== 1810030O07Rik (Uncharacterized protein) in Mus musculus ==

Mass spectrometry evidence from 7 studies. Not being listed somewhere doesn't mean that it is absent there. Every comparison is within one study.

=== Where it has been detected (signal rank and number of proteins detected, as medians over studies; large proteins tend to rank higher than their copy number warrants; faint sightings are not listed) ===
• blood progenitor cells; #3500 of 8300 (1 study)
• B cells; #4000 of 7500 (1 study)
• ML-1 cells; #4000 of 7000 (1 study)
• embryonic fibroblasts; #4500 of 7700 (1 study)
• embryonic stem cells; #4900 of 7200 (1 study)
• hepatoma cells; #5500 of 8600 (1 study)
• CD8+ T cells; #5500 of 7900 (1 study)

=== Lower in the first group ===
• splenic CD23+ B cells from mice, purified and stimulated in vitro; TLR9 ligand added vs none, in wild-type B cells stimulated with anti-IgM and anti-CD40: 1.4x (n=4)
• splenic CD23+ B cells from mice, purified and stimulated in vitro; TLR9 ligand added vs none, in Rock1 knockout B cells stimulated with anti-IgM and anti-CD40: 1.3x (n=4)